Sus scrofa XP_020944232.1, calsequestrin-1 isoform X1

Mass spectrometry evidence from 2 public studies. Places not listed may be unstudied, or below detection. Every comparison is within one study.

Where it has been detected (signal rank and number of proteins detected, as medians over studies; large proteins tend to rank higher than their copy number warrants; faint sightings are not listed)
- skeletal muscle (upper arm) | no. 38 of 1600 (1 study)
- biceps femoris muscle | no. 29 of 910 (1 study)
- skeletal muscle (thigh) | no. 41 of 1700 (1 study)
- triceps brachii muscle | no. 36 of 950 (1 study)
- skeletal muscle | no. 50 of 1800 (2 studies, 40 to 59)

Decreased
- skeletal muscle of domestic pigs; DMD exon 52 deletion vs wild type, younger than 1 week: 2× (n=4)